# TG 18:2_18:3_22:6

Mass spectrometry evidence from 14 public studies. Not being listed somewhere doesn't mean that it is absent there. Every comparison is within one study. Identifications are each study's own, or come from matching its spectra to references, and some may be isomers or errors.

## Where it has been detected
liver (Mus musculus); 4 studies
ear skin (Mus musculus); 2 studies
whole body (Haemonchus contortus); 1 study
dried blood spots (Homo sapiens); 1 study
blood serum (Homo sapiens); 1 study
white adipose tissue (Homo sapiens); 1 study
adrenal gland (Mus musculus); 1 study
brown adipose tissue (Mus musculus); 1 study
kidney (Mus musculus); 1 study
skeletal muscle (Mus musculus); 1 study
white adipose tissue (Mus musculus); 1 study
blood plasma (Mus musculus); 1 study
lung airways (Mus musculus); 1 study
adipose tissue (Mus musculus); 1 study
inguinal adipose tissue (Mus musculus); 1 study
perigonadal adipose tissue (Mus musculus); 1 study
heart (Mus musculus); 1 study
liver tumor (Mus musculus); 1 study
blood plasma (Rattus norvegicus); 1 study

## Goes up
liver of female fetuses of C57BL/6JRj mice at gestation day 17 | maternal LPS (12 h) vs vehicle | 2.3x (n=8)
liver of pregnant mice at gestational day 17 | LPS (5 h) vs vehicle | 1.7x (n=7)
liver of female fat-1 transgenic mice fed a high-fat diet | ethanol binge (5 g/kg, 9 h) vs saline, fat-1 mice on a high-fat diet | 2.3x (n=7)

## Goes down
blood plasma of rats fed a low-fat control diet | after meal vs before meal, control low-fat diet | 2.3x (n=10)
blood plasma of rats fed a high-fat diet | after meal vs before meal, high-fat diet | 3.3x (n=10)
blood plasma of rats fed a high-fat diet vs blood plasma of rats fed a low-fat control diet | high-fat diet vs low-fat control diet, after meal | 1.6x (n=10)
brown adipose tissue of 8-10 week old male C57BL/6J mice | Fads2 knockout vs wild type | 2.5x (n=3)
dried blood spots from older men | diabetes vs non-diabetic controls | 4.7x (n=5)
ear skin of 8-10 week old male C57BL/6J mice | Fads2 knockout vs wild type | 2.4x (n=3)
ear skin of mice at 8 weeks of age | Spade vs wild type at 8 weeks | 2.1x (n=4)
ear skin of mice at 10 weeks of age | Spade vs wild type at 10 weeks | 5.1x (n=3)
liver of 8-10 week old male C57BL/6J mice | Fads2 knockout vs wild type | 3.1x (n=3)
microdissected lung airways of adult male BALB/c mice | house dust mite sensitization vs saline, filtered air | 2.8x (n=8)